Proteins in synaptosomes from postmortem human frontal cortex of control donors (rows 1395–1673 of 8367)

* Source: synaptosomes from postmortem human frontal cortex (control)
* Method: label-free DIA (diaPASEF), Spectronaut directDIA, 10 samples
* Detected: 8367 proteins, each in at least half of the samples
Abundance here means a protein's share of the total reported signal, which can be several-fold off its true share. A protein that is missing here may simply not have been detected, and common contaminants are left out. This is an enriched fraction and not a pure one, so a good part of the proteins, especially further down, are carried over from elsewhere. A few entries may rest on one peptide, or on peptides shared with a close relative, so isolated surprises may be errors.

rank	gene_name	protein_id	description	abundance (ppm)	usual_location
1395	MRPL58	Q14197	Large ribosomal subunit protein mL62	86	mitochondrion
1396	RPL10	P27635	Large ribosomal subunit protein uL16	86	cytoplasm
1397	S100A6	P06703	Protein S100-A6	86	nucleus and cytoplasm
1398	GGCT	O75223	Gamma-glutamylcyclotransferase	86	
1399	PLPBP	O94903	Pyridoxal phosphate homeostasis protein	86	
1400	APOL2	Q9BQE5	Apolipoprotein L2	86	cytoplasm
1401	MINK1	Q8N4C8	Misshapen-like kinase 1	86	cytoplasm and postsynaptic density
1402	COPS3	Q9UNS2	COP9 signalosome complex subunit 3	86	cytoplasm and nucleus
1403	PITHD1	Q9GZP4	PITH domain-containing protein 1	86	cytoplasm
1404	AP3S1	Q92572	AP-3 complex subunit sigma-1	85	Golgi and cytoplasmic vesicle membrane
1405	EPDR1	Q9UM22	Mammalian ependymin-related protein 1	85	lysosome and secreted
1406	PFDN2	Q9UHV9	Prefoldin subunit 2	85	nucleus and cytoplasm
1407	HSDL1	Q3SXM5	Inactive hydroxysteroid dehydrogenase-like protein 1	85	mitochondrion
1408	UBXN6	Q9BZV1	UBX domain-containing protein 6	85	cytoplasm and cytosol
1409	CHMP1A	Q9HD42	Charged multivesicular body protein 1a	85	cytoplasm and endosome membrane
1410	PPP2R5E	Q16537	Serine/threonine-protein phosphatase 2A 56 kDa regulatory subunit epsilon isoform	85	cytoplasm
1411	MAP1S	Q66K74	Microtubule-associated protein 1S	85	nucleus and cytoplasm
1412	TMSB10	P63313	Thymosin beta-10	85	cytoplasm and cytoskeleton
1413	NSFL1C	Q9UNZ2	NSFL1 cofactor p47	85	nucleus and Golgi
1414	PSMD11	O00231	26S proteasome non-ATPase regulatory subunit 11	85	nucleus and cytoplasm
1415	MYH14	Q7Z406	Myosin-14	85	
1416	HNRNPH2	P55795	Heterogeneous nuclear ribonucleoprotein H2	84	nucleus and nucleoplasm
1417	ATP12A	P54707	Potassium-transporting ATPase alpha chain 2	84	apical cell membrane
1418	CTNND1	O60716	Catenin delta-1	84	cell junction and adherens junction
1419	CNTNAP4	Q9C0A0	Contactin-associated protein-like 4	84	presynaptic cell membrane
1420	VAMP1	P23763	Vesicle-associated membrane protein 1	84	cytoplasmic vesicle and secretory vesicle
1421	SDR39U1	Q9NRG7	Epimerase family protein SDR39U1	84	
1422	USP14	P54578	Ubiquitin carboxyl-terminal hydrolase 14	84	cytoplasm and cell membrane
1423	BRI3BP	Q8WY22	BRI3-binding protein	84	mitochondrion
1424	NUDT4B/NUDT4	A0A024RBG1	Diphosphoinositol polyphosphate phosphohydrolase NUDT4B	84	cytoplasm
1425	DDX5	P17844	Probable ATP-dependent RNA helicase DDX5	84	nucleus and nucleolus
1426	CYRIA	Q9H0Q0	CYFIP-related Rac1 interactor A	83	membrane
1427	PDK2	Q15119	[Pyruvate dehydrogenase (acetyl-transferring)] kinase isozyme 2, mitochondrial	83	mitochondrion
1428	SLC2A1	P11166	Solute carrier family 2, facilitated glucose transporter member 1	83	cell membrane and melanosome
1429	TBCD	Q9BTW9	Tubulin-specific chaperone D	83	cell junction and tight junction
1430	CPNE6	O95741	Copine-6	83	cytoplasm and cell membrane
1431	APEH	P13798	Acylamino-acid-releasing enzyme	82	cytoplasm
1432	SESN1	Q9Y6P5	Sestrin-1	82	nucleus and cytoplasm
1433	PRKAR2A	P13861	cAMP-dependent protein kinase type II-alpha regulatory subunit	82	cytoplasm and cell membrane
1434	DDRGK1	Q96HY6	DDRGK domain-containing protein 1	82	endoplasmic reticulum
1435	GRK2	P25098	Beta-adrenergic receptor kinase 1	82	cytoplasm and cell membrane
1436	SALL2	Q9Y467	Sal-like protein 2	82	nucleus
1437	NACA	E9PAV3	Nascent polypeptide-associated complex subunit alpha, muscle-specific form	82	cytoplasm and nucleus
1438	DDX39A	O00148	ATP-dependent RNA helicase DDX39A	82	nucleus and cytoplasm
1439	RUVBL1	Q9Y265	RuvB-like 1	82	nucleus and nucleoplasm
1440	GPC1	P35052	Glypican-1	82	cell membrane and endosome
1441	CCNY	Q8ND76	Cyclin-Y	82	cell membrane and nucleus
1442	STXBP5L	Q9Y2K9	Syntaxin-binding protein 5-like	82	cytoplasm and cell membrane
1443	AZGP1	P25311	Zinc-alpha-2-glycoprotein	82	secreted
1444	KIF5A	Q12840	Kinesin heavy chain isoform 5A	82	cytoplasm and perinuclear region
1445	PI4KA	P42356	Phosphatidylinositol 4-kinase alpha	82	cytoplasm and cell membrane
1446	ACADSB	P45954	Short/branched chain specific acyl-CoA dehydrogenase, mitochondrial	82	mitochondrion
1447	SLC12A2	P55011	Solute carrier family 12 member 2	82	basolateral cell membrane
1448	DENR	O43583	Density-regulated protein	82	cytoplasm
1449	PSMB2	P49721	Proteasome subunit beta type-2	81	cytoplasm and nucleus
1450	NRXN1	Q9ULB1	Neurexin-1	81	presynaptic cell membrane
1451	LRP1	Q07954	Prolow-density lipoprotein receptor-related protein 1	81	cell membrane and membrane
1452	ZC2HC1A	Q96GY0	Zinc finger C2HC domain-containing protein 1A	81	
1453	NIT2	Q9NQR4	Omega-amidase NIT2	81	cytoplasm
1454	RPS20	P60866	Small ribosomal subunit protein uS10	81	cytoplasm
1455	COTL1	Q14019	Coactosin-like protein	81	cytoplasm and cytoskeleton
1456	RHOT1	Q8IXI2	Mitochondrial Rho GTPase 1	81	mitochondrion
1457	ADAM23	O75077	Disintegrin and metalloproteinase domain-containing protein 23	81	cell membrane and secreted
1458	AP1G1	O43747	AP-1 complex subunit gamma-1	81	Golgi and cytoplasmic vesicle
1459	C2CD4C	Q8TF44	C2 calcium-dependent domain-containing protein 4C	80	
1460	MARS1	P56192	Methionine--tRNA ligase, cytoplasmic	80	cytoplasm and cytosol
1461	NAXD	Q8IW45	ATP-dependent (S)-NAD(P)H-hydrate dehydratase	80	mitochondrion
1462	NONO	Q15233	Non-POU domain-containing octamer-binding protein	80	nucleus and nucleolus
1463	NDUFB2	O95178	NADH dehydrogenase [ubiquinone] 1 beta subcomplex subunit 2, mitochondrial	80	mitochondrion
1464	MPC1	Q9Y5U8	Mitochondrial pyruvate carrier 1	80	mitochondrion
1465	TAOK1	Q7L7X3	Serine/threonine-protein kinase TAO1	80	cytoplasm
1466	GOLGA2	Q08379	Golgin subfamily A member 2	80	Golgi and endoplasmic reticulum
1467	SLC25A24	Q6NUK1	Mitochondrial adenyl nucleotide antiporter SLC25A24	80	mitochondrion
1468	DLGAP1	O14490	Disks large-associated protein 1	80	cell membrane and postsynaptic density
1469	STOML2	Q9UJZ1	Stomatin-like protein 2, mitochondrial	80	cell membrane and mitochondrion
1470	PSIP1	O75475	PC4 and SFRS1-interacting protein	80	nucleus
1471	SLC25A13	Q9UJS0	Electrogenic aspartate/glutamate antiporter SLC25A13, mitochondrial	80	mitochondrion
1472	TXNL1	O43396	Thioredoxin-like protein 1	80	cytoplasm and nucleus
1473	MYH11	P35749	Myosin-11	79	melanosome
1474	ARF6	P62330	ADP-ribosylation factor 6	79	cytoplasm and cytosol
1475	RUVBL2	Q9Y230	RuvB-like 2	79	nucleus and nucleoplasm
1476	ARL2	P36404	ADP-ribosylation factor-like protein 2	79	mitochondrion and cytoplasm
1477	LIN7B	Q9HAP6	Protein lin-7 homolog B	79	cell membrane and basolateral cell membrane
1478	LRPAP1	P30533	Alpha-2-macroglobulin receptor-associated protein	79	rough endoplasmic reticulum lumen and endoplasmic reticulum
1479	WDR13	Q9H1Z4	WD repeat-containing protein 13	79	nucleus
1480	PAPSS1	O43252	Bifunctional 3'-phosphoadenosine 5'-phosphosulfate synthase 1	79	
1481	SPRED2	Q7Z698	Sprouty-related, EVH1 domain-containing protein 2	79	cell membrane and cytoplasmic vesicle
1482	MTX2	O75431	Metaxin-2	79	mitochondrion
1483	CSE1L	P55060	Exportin-2	79	cytoplasm and nucleus
1484	RPS24	P62847	Small ribosomal subunit protein eS24	79	cytoplasm and nucleus
1485	PRKAR1A	P10644	cAMP-dependent protein kinase type I-alpha regulatory subunit	79	cell membrane
1486	DTX3	Q8N9I9	Probable E3 ubiquitin-protein ligase DTX3	79	cytoplasm
1487	H3-3A	P84243	Histone H3.3	79	nucleus and chromosome
1488	ASS1	P00966	Argininosuccinate synthase	79	cytoplasm and cytosol
1489	CKAP5	Q14008	Cytoskeleton-associated protein 5	79	cytoplasm and cytoskeleton
1490	LAMTOR4	Q0VGL1	Ragulator complex protein LAMTOR4	79	lysosome
1491	MED15	Q96RN5	Mediator of RNA polymerase II transcription subunit 15	79	cytoplasm and nucleus
1492	SHTN1	A0MZ66	Shootin-1	79	perikaryon and cell projection
1493	CARS1	P49589	Cysteine--tRNA ligase, cytoplasmic	79	cytoplasm
1494	ELAVL1	Q15717	ELAV-like protein 1	78	cytoplasm and nucleus
1495	DNAJC19	Q96DA6	Mitochondrial import inner membrane translocase subunit TIM14	78	mitochondrion
1496	PFKFB2	O60825	6-phosphofructo-2-kinase/fructose-2,6-bisphosphatase 2	78	
1497	PALM2AKAP2	Q9Y2D5	PALM2-AKAP2 fusion protein	78	apical cell membrane
1498	PCDH19	Q8TAB3	Protocadherin-19	78	cell membrane
1499	ALDH1A1	P00352	Aldehyde dehydrogenase 1A1	78	cytoplasm and cytosol
1500	SUGT1	Q9Y2Z0	Protein SGT1 homolog	78	cytoplasm and nucleus
1501	MMAB	Q96EY8	Corrinoid adenosyltransferase MMAB	78	mitochondrion
1502	RHEB	Q15382	GTP-binding protein Rheb	78	endomembrane system and lysosome
1503	MAP4K4	O95819	Mitogen-activated protein kinase kinase kinase kinase 4	78	cytoplasm
1504	RAP2B	P61225	Ras-related protein Rap-2b	78	recycling endosome membrane
1505	NPM1	P06748	Nucleophosmin	78	nucleus and nucleolus
1506	EEF1B2	P24534	Elongation factor 1-beta	78	
1507	SRGAP2	O75044	SLIT-ROBO Rho GTPase-activating protein 2	78	cell membrane and cell projection
1508	FDXR	P22570	NADPH:adrenodoxin oxidoreductase, mitochondrial	77	mitochondrion
1509	MBNL2	Q5VZF2	Muscleblind-like protein 2	77	nucleus and cytoplasm
1510	MICOS10	Q5TGZ0	MICOS complex subunit MIC10	77	mitochondrion
1511	TACO1	Q9BSH4	Translational activator of cytochrome c oxidase 1	77	mitochondrion
1512	PPFIA3	O75145	Liprin-alpha-3	77	cytoplasm and cytoplasmic vesicle
1513	ERLIN2	O94905	Erlin-2	77	endoplasmic reticulum
1514	SLC25A18	Q9H1K4	Mitochondrial glutamate carrier 2	77	mitochondrion
1515	TSFM	P43897	Elongation factor Ts, mitochondrial	77	mitochondrion
1516	RGS12	O14924	Regulator of G-protein signaling 12	77	nucleus and cytoplasm
1517	TK2	O00142	Thymidine kinase 2, mitochondrial	77	mitochondrion
1518	SARS2	Q9NP81	Serine--tRNA ligase, mitochondrial	77	mitochondrion
1519	POR	P16435	NADPH--cytochrome P450 reductase	77	endoplasmic reticulum
1520	SLC32A1	Q9H598	Vesicular inhibitory amino acid transporter	77	cytoplasmic vesicle membrane and presynapse
1521	CYTH2	Q99418	Cytohesin-2	77	cell membrane and cytoplasm
1522	GK	P32189	Glycerol kinase	77	mitochondrion and nucleus
1523	PDE1B	Q01064	Dual specificity calcium/calmodulin-dependent 3',5'-cyclic nucleotide phosphodiesterase 1B	76	cytoplasm and cytosol
1524	CPE	P16870	Carboxypeptidase E	76	cytoplasmic vesicle and secretory vesicle
1525	PTPRD	P23468	Receptor-type tyrosine-protein phosphatase delta	76	membrane
1526	PRKCE	Q02156	Protein kinase C epsilon type	76	cytoplasm and cytoskeleton
1527	LTA4H	P09960	Leukotriene A-4 hydrolase	76	cytoplasm
1528	FGG	P02679	Fibrinogen gamma chain	76	secreted
1529	CAB39	Q9Y376	Calcium-binding protein 39	76	cytoplasm
1530	PTPN4	P29074	Tyrosine-protein phosphatase non-receptor type 4	75	cell membrane and cytoplasm
1531	MCCC1	Q96RQ3	Methylcrotonoyl-CoA carboxylase subunit alpha, mitochondrial	75	mitochondrion
1532	MRPL17	Q9NRX2	Large ribosomal subunit protein bL17m	75	mitochondrion
1533	VARS1	P26640	Valine--tRNA ligase	75	
1534	RND1	Q92730	Rho-related GTP-binding protein Rho6	75	cell membrane and cytoplasm
1535	RAB4B	P61018	Ras-related protein Rab-4B	75	cell membrane and early endosome membrane
1536	SCAMP1	O15126	Secretory carrier-associated membrane protein 1	75	Golgi and recycling endosome membrane
1537	PRTFDC1	Q9NRG1	Phosphoribosyltransferase domain-containing protein 1	75	
1538	ACTR10	Q9NZ32	Actin-related protein 10	75	cytoplasm and cytoskeleton
1539	NAP1L1	P55209	Nucleosome assembly protein 1-like 1	75	nucleus and melanosome
1540	MRTFA	Q969V6	Myocardin-related transcription factor A	75	cytoplasm and nucleus
1541	STUM	Q69YW2	Protein stum homolog	75	membrane
1542	LMAN2	Q12907	Vesicular integral-membrane protein VIP36	75	endoplasmic reticulum and Golgi
1543	SLC39A10	Q9ULF5	Zinc transporter ZIP10	75	cell membrane and apical cell membrane
1544	PSMB1	P20618	Proteasome subunit beta type-1	75	cytoplasm and nucleus
1545	MRPL40	Q9NQ50	Large ribosomal subunit protein mL40	75	mitochondrion
1546	MTHFD1L	Q6UB35	Monofunctional C1-tetrahydrofolate synthase, mitochondrial	74	mitochondrion
1547	RAB3GAP1	Q15042	Rab3 GTPase-activating protein catalytic subunit	74	cytoplasm and endoplasmic reticulum
1548	ERP44	Q9BS26	Endoplasmic reticulum resident protein 44	74	endoplasmic reticulum
1549	ANKMY2	Q8IV38	Ankyrin repeat and MYND domain-containing protein 2	74	cell projection and cilium
1550	EFHD1	Q9BUP0	EF-hand domain-containing protein D1	74	mitochondrion
1551	CDH2	P19022	Cadherin-2	74	cell membrane and sarcolemma
1552	SLC25A27	O95847	Mitochondrial uncoupling protein 4	74	mitochondrion
1553	COPS4	Q9BT78	COP9 signalosome complex subunit 4	74	cytoplasm and nucleus
1554	HNRNPLL	Q8WVV9	Heterogeneous nuclear ribonucleoprotein L-like	74	
1555	CMAS	Q8NFW8	N-acylneuraminate cytidylyltransferase	73	nucleus
1556	ACSL6	Q9UKU0	Long-chain-fatty-acid--CoA ligase 6	73	mitochondrion and peroxisome
1557	MRPS6	P82932	Small ribosomal subunit protein bS6m	73	mitochondrion
1558	TOMM40	O96008	Mitochondrial import receptor subunit TOM40 homolog	73	mitochondrion
1559	KCTD12	Q96CX2	BTB/POZ domain-containing protein KCTD12	73	presynaptic cell membrane and postsynaptic cell membrane
1560	CACNB4	O00305	Voltage-dependent L-type calcium channel subunit beta-4	73	
1561	NECAB2	Q7Z6G3	N-terminal EF-hand calcium-binding protein 2	73	cytoplasm and cell projection
1562	SNX5	Q9Y5X3	Sorting nexin-5	73	endosome and early endosome
1563	DAD1	P61803	Dolichyl-diphosphooligosaccharide--protein glycosyltransferase subunit DAD1	73	endoplasmic reticulum
1564	PTN	P21246	Pleiotrophin	73	secreted
1565	LSM4	Q9Y4Z0	U6 snRNA-associated Sm-like protein LSm4	73	nucleus
1566	MRPL43	Q8N983	Large ribosomal subunit protein mL43	73	mitochondrion
1567	ACAD8	Q9UKU7	Isobutyryl-CoA dehydrogenase, mitochondrial	73	mitochondrion
1568	AGAP2	Q99490	Arf-GAP with GTPase, ANK repeat and PH domain-containing protein 2	73	cytoplasm and nucleus
1569	SLC30A9	Q6PML9	Proton-coupled zinc antiporter SLC30A9, mitochondrial	72	mitochondrion and nucleus
1570	C2CD2L	O14523	Phospholipid transfer protein C2CD2L	72	endoplasmic reticulum and cell membrane
1571	YARS1	P54577	Tyrosine--tRNA ligase, cytoplasmic	72	cytoplasm and nucleus
1572	SCN2A	Q99250	Sodium channel protein type 2 subunit alpha	72	cell membrane
1573	CALU	O43852	Calumenin	72	endoplasmic reticulum and Golgi
1574	PPID	Q08752	Peptidyl-prolyl cis-trans isomerase D	72	cytoplasm and nucleus
1575	C1QC	P02747	Complement C1q subcomponent subunit C	72	secreted and cell surface
1576	N4BP3	O15049	NEDD4-binding protein 3	72	cytoplasmic vesicle and cell projection
1577	EVL	Q9UI08	Ena/VASP-like protein	72	cytoplasm and cytoskeleton
1578	ENSA	O43768	Alpha-endosulfine	72	cytoplasm
1579	AGPAT1	Q99943	1-acyl-sn-glycerol-3-phosphate acyltransferase alpha	72	endoplasmic reticulum
1580	FAM81A	Q8TBF8	Protein FAM81A	72	postsynaptic density and cytoplasm
1581	GABBR1	Q9UBS5	Gamma-aminobutyric acid type B receptor subunit 1	72	cell membrane and postsynaptic cell membrane
1582	AKR1C1	Q04828	Aldo-keto reductase family 1 member C1	72	cytoplasm and cytosol
1583	AIMP2	Q13155	Aminoacyl tRNA synthase complex-interacting multifunctional protein 2	72	cytoplasm and cytosol
1584	RPS29	P62273	Small ribosomal subunit protein uS14	72	cytoplasm and cytosol
1585	RARS1	P54136	Arginine--tRNA ligase, cytoplasmic	72	cytoplasm and cytosol
1586	MRPL15	Q9P015	Large ribosomal subunit protein uL15m	72	mitochondrion
1587	ITSN1	Q15811	Intersectin-1	71	endomembrane system and synapse
1588	TMEM33	P57088	Transmembrane protein 33	71	endoplasmic reticulum and melanosome
1589	EIF4E	P06730	Eukaryotic translation initiation factor 4E	71	cytoplasm and p-body
1590	SACM1L	Q9NTJ5	Phosphatidylinositol-3-phosphatase SAC1	71	endoplasmic reticulum and Golgi
1591	PPP1R14A	Q96A00	Protein phosphatase 1 regulatory subunit 14A	71	cytoplasm
1592	ARHGEF2	Q92974	Rho guanine nucleotide exchange factor 2	71	cytoplasm and cytoskeleton
1593	COPB2	P35606	Coatomer subunit beta'	71	cytoplasm and cytosol
1594	ANKS1B	Q7Z6G8	Ankyrin repeat and sterile alpha motif domain-containing protein 1B	71	cytoplasm and nucleus
1595	S100A1	P23297	Protein S100-A1	71	cytoplasm and sarcoplasmic reticulum
1596	DDB1	Q16531	DNA damage-binding protein 1	70	cytoplasm and nucleus
1597	PSMD1	Q99460	26S proteasome non-ATPase regulatory subunit 1	70	
1598	PEF1	Q9UBV8	Peflin	70	cytoplasm and endoplasmic reticulum
1599	TSG101	Q99816	Tumor susceptibility gene 101 protein	70	cytoplasm and early endosome membrane
1600	HYCC2	Q8IXS8	Hyccin 2	70	cytoplasm and cytosol
1601	ELAVL2	Q12926	ELAV-like protein 2	70	
1602	PMP2	P02689	Myelin P2 protein	70	cytoplasm
1603	PSMC2	P35998	26S proteasome regulatory subunit 7	70	cytoplasm
1604	CLVS2	Q5SYC1	Clavesin-2	70	Golgi and cytoplasmic vesicle
1605	MECR	Q9BV79	Enoyl-[acyl-carrier-protein] reductase, mitochondrial	70	mitochondrion and cytoplasm
1606	MRPL38	Q96DV4	Large ribosomal subunit protein mL38	70	mitochondrion
1607	ATPAF1	Q5TC12	ATP synthase mitochondrial F1 complex assembly factor 1	70	mitochondrion
1608	TIMM9	Q9Y5J7	Mitochondrial import inner membrane translocase subunit Tim9	70	mitochondrion
1609	RAC3	P60763	Ras-related C3 botulinum toxin substrate 3	70	cytoplasm and endomembrane system
1610	DYNC1I2	Q13409	Cytoplasmic dynein 1 intermediate chain 2	70	cytoplasm and cytoskeleton
1611	SHANK3	Q9BYB0	SH3 and multiple ankyrin repeat domains protein 3	70	cytoplasm and postsynaptic density
1612	TWF2	Q6IBS0	Twinfilin-2	70	cytoplasm and cytoskeleton
1613	ATP5PF	P18859	ATP synthase peripheral stalk subunit F6, mitochondrial	70	mitochondrion
1614	DLG3	Q92796	Disks large homolog 3	70	
1615	AHNAK	Q09666	Neuroblast differentiation-associated protein AHNAK	70	nucleus
1616	ITPR1	Q14643	Inositol 1,4,5-trisphosphate-gated calcium channel ITPR1	69	endoplasmic reticulum and cytoplasmic vesicle
1617	PITPNB	P48739	Phosphatidylinositol transfer protein beta isoform	69	Golgi and endoplasmic reticulum
1618	CRTC1	Q6UUV9	CREB-regulated transcription coactivator 1	69	cytoplasm and nucleus
1619	MAP1LC3B2/MAP1LC3B	A6NCE7	Microtubule-associated protein 1 light chain 3 beta 2	69	cytoplasmic vesicle and autophagosome membrane
1620	CLPB	Q9H078	Mitochondrial disaggregase	69	mitochondrion
1621	PHPT1	Q9NRX4	14 kDa phosphohistidine phosphatase	69	cytoplasm
1622	PSMA3	P25788	Proteasome subunit alpha type-3	69	cytoplasm and nucleus
1623	OGA	O60502	Protein O-GlcNAcase	69	nucleus and cytoplasm
1624	LYRM7	Q5U5X0	Complex III assembly factor LYRM7	69	mitochondrion
1625	CNPY2	Q9Y2B0	Protein canopy homolog 2	69	endoplasmic reticulum
1626	BRSK1	Q8TDC3	Serine/threonine-protein kinase BRSK1	69	cytoplasm and nucleus
1627	RANBP1	P43487	Ran-specific GTPase-activating protein	69	
1628	SCAI	Q8N9R8	Protein SCAI	69	membrane and nucleus
1629	WARS1	P23381	Tryptophan--tRNA ligase, cytoplasmic	69	cytoplasm
1630	PTPMT1	Q8WUK0	Phosphatidylglycerophosphatase and protein-tyrosine phosphatase 1	69	mitochondrion
1631	LARS1	Q9P2J5	Leucine--tRNA ligase, cytoplasmic	69	cytoplasm
1632	FN3KRP	Q9HA64	Ketosamine-3-kinase	68	
1633	ARCN1	P48444	Coatomer subunit delta	68	cytoplasm and Golgi
1634	KIAA1217	Q5T5P2	Sickle tail protein homolog	68	cytoplasm and cytoskeleton
1635	FARP1	Q9Y4F1	FERM, ARHGEF and pleckstrin domain-containing protein 1	68	cell membrane and synapse
1636	AGK	Q53H12	Acylglycerol kinase, mitochondrial	68	mitochondrion
1637	BRSK2	Q8IWQ3	Serine/threonine-protein kinase BRSK2	68	cytoplasm and cytoskeleton
1638	GADD45GIP1	Q8TAE8	Large ribosomal subunit protein mL64	68	mitochondrion and nucleus
1639	ISOC2	Q96AB3	Isochorismatase domain-containing protein 2	68	cytoplasm and nucleus
1640	BCKDHB	P21953	2-oxoisovalerate dehydrogenase subunit beta, mitochondrial	68	mitochondrion
1641	MGST2	Q99735	Microsomal glutathione S-transferase 2	68	endoplasmic reticulum and microsome membrane
1642	KIAA1755	Q5JYT7	Uncharacterized protein KIAA1755	68	
1643	GNA13	Q14344	Guanine nucleotide-binding protein subunit alpha-13	68	cell membrane and melanosome
1644	CPNE3	O75131	Copine-3	68	nucleus and cytoplasm
1645	RHOG	P84095	Rho-related GTP-binding protein RhoG	68	cell membrane
1646	DEFA1	P59665	Neutrophil defensin 1	68	secreted
1647	ENOPH1	Q9UHY7	Enolase-phosphatase E1	68	cytoplasm and nucleus
1648	DES	P17661	Desmin	68	cytoplasm and myofibril
1649	MMUT	P22033	Methylmalonyl-CoA mutase, mitochondrial	68	mitochondrion and cytoplasm
1650	SNRPB	P14678	Small nuclear ribonucleoprotein-associated proteins B and B'	67	cytoplasm and cytosol
1651	RAE1	P78406	mRNA export factor RAE1	67	cytoplasm and nucleus
1652	FKBP1B	P68106	Peptidyl-prolyl cis-trans isomerase FKBP1B	67	cytoplasm and sarcoplasmic reticulum
1653	CUL3	Q13618	Cullin-3	67	nucleus and Golgi
1654	TMEM245	Q9H330	Transmembrane protein 245	67	membrane
1655	RBX1	P62877	E3 ubiquitin-protein ligase RBX1	67	cytoplasm and nucleus
1656	SEC22B	O75396	Vesicle-trafficking protein SEC22b	67	endoplasmic reticulum and Golgi
1657	SPART	Q8N0X7	Spartin	67	cytoplasm and midbody
1658	FMNL2	Q96PY5	Formin-like protein 2	67	cytoplasm
1659	MT-CYB	P00156	Cytochrome b	67	mitochondrion
1660	MAPK10	P53779	Mitogen-activated protein kinase 10	67	cytoplasm and membrane
1661	TUSC2	O75896	Tumor suppressor candidate 2	67	
1662	ACAD9	Q9H845	Complex I assembly factor ACAD9, mitochondrial	67	mitochondrion
1663	AMER2	Q8N7J2	APC membrane recruitment protein 2	66	cell membrane
1664	AARSD1	Q9BTE6	Alanyl-tRNA editing protein Aarsd1	66	cytoplasm
1665	SCYL1	Q96KG9	N-terminal kinase-like protein	66	cytoplasm and cytoskeleton
1666	RPS6KA2	Q15349	Ribosomal protein S6 kinase alpha-2	66	nucleus and cytoplasm
1667	SNX27	Q96L92	Sorting nexin-27	66	early endosome membrane and cytoplasm
1668	RIMS3	Q9UJD0	Regulating synaptic membrane exocytosis protein 3	66	synapse
1669	STK32C	Q86UX6	Serine/threonine-protein kinase 32C	66	
1670	SH3BGRL2	Q9UJC5	SH3 domain-binding glutamic acid-rich-like protein 2	66	nucleus
1671	GPHN	Q9NQX3	Gephyrin	66	postsynaptic cell membrane and cell membrane
1672	CAPG	P40121	Macrophage-capping protein	66	nucleus and cytoplasm
1673	CEP170	Q5SW79	Centrosomal protein of 170 kDa	66	cytoplasm and cytoskeleton